Chlorocebus sabaeus TSR1 TSR1 ribosome maturation factor [A0A0D9RMV4]

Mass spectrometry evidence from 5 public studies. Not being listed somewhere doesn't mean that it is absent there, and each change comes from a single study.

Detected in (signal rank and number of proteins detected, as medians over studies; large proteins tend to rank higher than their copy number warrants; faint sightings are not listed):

COS-7 cells; no. 990 of 7900 (1 study)
Vero E6 cells (Chlorocebus sabaeus with Severe acute respiratory syndrome coronavirus 2); no. 1200 of 4300 (4 studies, 470 to 2300)
Vero E6 cells; no. 1700 of 5100 (2 studies, 950 to 2400)